## rph Ribonuclease PH, Proteus mirabilis

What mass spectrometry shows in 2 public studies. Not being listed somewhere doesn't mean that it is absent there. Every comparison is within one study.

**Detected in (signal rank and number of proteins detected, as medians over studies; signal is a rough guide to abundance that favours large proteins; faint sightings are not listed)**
  cultured cells: no. 450 of 1700 (1 study)
  biofilm (Proteus mirabilis with Escherichia coli): no. 1300 of 5300 (1 study)
  biofilm (Proteus mirabilis with Enterococcus faecalis): no. 1300 of 5000 (1 study)
  biofilm (Proteus mirabilis with Escherichia coli with Enterococcus faecalis): no. 1500 of 5700 (1 study)